== OsJ_25140 (alanine transaminase) in Oryza sativa ==

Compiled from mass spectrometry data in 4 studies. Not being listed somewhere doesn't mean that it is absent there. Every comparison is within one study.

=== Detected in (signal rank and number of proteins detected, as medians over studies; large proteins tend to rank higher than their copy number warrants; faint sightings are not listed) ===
* leaf | rank 1000 of 7800 (3 studies, 740 to 1900)
* seed | rank 980 of 6000 (1 study)
* cultured cells | rank 610 of 1900 (1 study)